ERLIN2 ER lipid raft associated 2, Chlorocebus sabaeus [A0A0D9RSX3]

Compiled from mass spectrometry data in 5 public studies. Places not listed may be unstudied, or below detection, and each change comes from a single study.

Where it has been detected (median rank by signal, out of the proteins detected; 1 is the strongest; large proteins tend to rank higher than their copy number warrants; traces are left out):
• COS-7 cells | #1400 of 7900 (1 study)
• Vero E6 cells (Chlorocebus sabaeus with Severe acute respiratory syndrome coronavirus 2) | #1600 of 4300 (4 studies, 650 to 2100)
• Vero E6 cells | #2300 of 5100 (2 studies, 2200 to 2400)